## Lipid species in fasting serum of healthy adults from Mexico (1 to 290 of 580)

Fasting serum was collected from middle-aged and older adults enrolled in a long-running health worker cohort in Mexico. These controls had repeatedly normal liver enzymes (ALT, AST) and a normal liver elastography result. Lipids were extracted and measured with a targeted direct-infusion platform. The platform covers cholesteryl esters, triacylglycerols, diacylglycerols, free fatty acids, phosphatidylcholines and -ethanolamines, their lyso forms, sphingomyelins and ceramide-family lipids.

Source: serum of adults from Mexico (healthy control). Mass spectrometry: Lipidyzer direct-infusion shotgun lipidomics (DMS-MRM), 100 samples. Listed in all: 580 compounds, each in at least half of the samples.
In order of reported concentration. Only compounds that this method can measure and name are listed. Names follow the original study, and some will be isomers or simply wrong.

CE 18:2; CE 18:1; PC 16:0/18:2; TG 18:1_34:1; CE 16:0; TG 18:1_34:2; TG 16:0_36:3; CE 20:4; TG 16:0_36:2.
TG 18:2_34:1; PC 16:0/18:1; SM 18:1;O2/16:0; FA 16:0; PC 18:0/18:2; FA 18:1; TG 18:1_36:2; PC 16:0/20:4; LPC 16:0.
TG 18:2_34:2; TG 18:1_36:3; TG 16:0_34:1; TG 16:0_34:2; CE 16:1; TG 16:0_36:4; TG 18:1_32:1; SM 18:1;O2/24:1; PC 16:0/20:3.
FA 18:2; TG 18:2_36:2; TG 18:1_32:0; CE 18:3; PC 18:0/20:4; FA 18:0; SM 18:1;O2/22:0; PC 18:1/18:2; TG 18:1_34:0.
CE 20:0; TG 18:1_34:3; TG 18:2_36:3; PC 16:0/22:6; SM 18:1;O2/20:0; TG 16:1_34:1; TG 18:2_32:1; TG 18:1_36:4; SM 18:1;O2/22:1.
LPC 18:0; TG 16:0_36:1; TG 18:1_36:1; TG 18:2_32:0; CE 18:0; SM 18:1;O2/18:0; SM 18:1;O2/24:0; TG 16:0_34:3; TG 16:1_36:2.
CE 20:3; TG 16:1_34:2; TG 16:1_36:3; LPC 18:2; TG 18:2_34:0; LPC 18:1; PC 18:0/18:1; PC 16:0/18:0; PC 18:0/20:3.
CE 22:6; TG 18:0_34:1; TG 18:3_34:1; PC 16:0/16:0; TG 18:1_32:2; FA 16:1; CE 14:0; PC 16:0/22:5; FA 14:0.
TG 16:0_32:1; SM 18:1;O2/14:0; TG 18:2_34:3; CE 20:1; TG 18:2_36:1; TG 18:0_36:3; TG 14:0_36:2; TG 14:0_36:3; TG 18:0_34:2.
TG 18:2_36:4; TG 18:0_36:2; CE 20:5; PC 18:1/20:4; TG 18:3_34:2; TG 16:0_34:0; SM 18:1;O2/18:1; TG 18:1_30:0; TG 14:0_34:1.
PC 18:1/18:1; PC 18:0/22:6; TG 16:0_32:2; PC 18:2/18:2; TG 14:0_34:2; TG 16:0_36:5; TG 16:0_32:0; TG 18:1_33:1; TG 16:1_36:4.
TG 20:4_34:1; TG 18:3_36:2; CE 22:2; PC 16:0/16:1; SM 18:1;O2/20:1; FA 17:0; TG 18:1_30:1; PC 18:2/16:1; TG 18:1_35:1.
TG 18:3_36:3; TG 18:0_36:4; TG 18:1_36:5; FA 12:0; PC 16:0/20:5; CE 15:0; TG 18:2_30:0; FA 15:0; CE 17:0.
PC 18:1/16:1; TG 20:4_34:2; PC 16:0/22:4; TG 16:1_32:1; PC 18:1/20:3; PC 16:0/18:3; FA 18:3; TG 16:0_35:2; TG 16:0_38:4.
TG 20:3_34:1; TG 18:2_32:2; TG 20:4_36:2; PC 16:0/20:2; PC 18:0/22:5; TG 18:2_33:1; TG 16:1_36:1; FA 20:4; TG 16:0_38:5.
TG 16:0_38:3; DG 18:1_18:2: found in 84 of 100; TG 16:1_34:0; TG 18:1_38:5; TG 18:0_32:1; TG 18:2_35:2; TG 22:5_34:1; TG 22:6_34:1; FA 14:1.
TG 18:2_35:1; DG 16:0_18:1; TG 17:0_36:3; PC 18:2/20:4; TG 18:2_30:1; TG 18:1_38:4; TG 20:1_34:1; TG 16:1_32:0; TG 17:0_36:2.
TG 18:0_32:0; PC 14:0/18:2; TG 18:1_34:4; TG 14:0_36:4; TG 20:4_36:3; TG 18:1_33:0; TG 16:0_33:1; TG 20:3_34:2; Cer 18:1;O2/24:0.
TG 16:1_34:3; TG 20:2_34:1; LPC 20:4; LPC 16:1; TG 18:3_32:0; TG 16:0_37:3; PC 14:0/18:1; DG 18:1_18:1; TG 16:0_38:2.
TG 16:0_35:1; TG 18:0_36:1; TG 15:0_36:3; CE 22:5; PC 18:0/20:5: found in 92 of 100; TG 18:0_34:3; TG 18:1_36:0; TG 20:4_36:1; CE 24:0: found in 97 of 100.
TG 18:2_36:5; TG 15:0_36:2; TG 18:1_38:3; FA 22:1; TG 18:1_37:3; FA 20:1; TG 18:0_34:0; TG 14:0_36:1; PC 17:0/18:2.
TG 20:1_34:2; TG 22:6_34:2; TG 16:0_30:1; TG 17:0_34:1; TG 18:1_31:0; TG 16:0_30:0; TG 22:5_34:2; TG 20:0_34:1; TG 18:3_34:0.
TG 14:0_32:1; TG 14:0_34:3; TG 18:1_38:2; TG 18:3_36:4; TG 16:0_38:6; TG 20:2_34:2; TG 17:0_34:2; TG 16:1_32:2; TG 18:3_32:1.
LPC 20:3; CE 20:2; TG 18:3_36:1; TG 15:0_34:1; TG 18:2_38:5; TG 16:0_36:0; TG 18:3_34:3; PC 17:0/20:4: found in 77 of 100; LPC 17:0.
TG 14:1_34:1; TG 18:1_38:6; FA 20:3; TG 18:2_33:2; FA 22:0; TG 18:2_36:0; TG 18:2_38:4; TG 18:2_33:0; Hex2Cer 16:0.
TG 16:0_37:4; TG 16:0_33:2; TG 16:0_32:3; TG 20:3_36:2; TG 18:1_30:2; TG 15:0_34:2; TG 20:1_36:2; TG 18:1_28:0; TG 20:4_32:1.
TG 20:4_32:0; PC 18:0/18:3: found in 98 of 100; TG 16:0_37:2; FA 20:0; TG 18:1_37:4; DG 16:0_18:2: found in 84 of 100; TG 16:0_34:4; FA 22:6; TG 20:0_34:2.
TG 18:2_34:4; TG 12:0_36:2; PC 18:2/20:3: found in 95 of 100; PC 18:0/20:2: found in 98 of 100; TG 22:4_34:1; TG 16:0_40:6; TG 20:1_36:3; PC 18:0/22:4: found in 63 of 100; PC 14:0/20:4: found in 79 of 100.
TG 12:0_36:3; PC 20:0/18:2: found in 97 of 100; TG 18:0_32:2; CE 22:1: found in 97 of 100; FA 20:5; TG 20:3_36:3; TG 18:2_31:0; Cer 18:1;O2/24:1; FA 24:1.
TG 14:0_32:0; TG 14:0_34:0; TG 18:1_37:2; TG 20:0_36:2; TG 20:4_34:0; TG 17:0_36:4; TG 18:1_32:3; PC 16:0/14:0: found in 99 of 100; TG 16:1_36:5.
TG 20:4_36:4; TG 20:5_34:1; TG 12:0_34:1; TG 18:1_31:1; TG 18:2_38:3; PC 17:0/18:1: found in 97 of 100; CE 18:4: found in 98 of 100; TG 20:3_32:1; TG 14:1_34:2.
FA 20:2; TG 18:0_38:5; TG 16:0_40:7; LPE 18:0: found in 66 of 100; PC 18:0/18:0; CE 14:1: found in 99 of 100; FA 22:5; TG 16:1_35:2; TG 18:2_37:3.
PC 15:0/18:2: found in 94 of 100; TG 18:1_35:0.

Cholesteryl linoleate (CE 18:2) leads the list, followed by cholesteryl oleate and palmitoyl-linoleoyl phosphatidylcholine. Only lipid classes on the targeted panel were measured, so free cholesterol and other unlisted classes are not represented.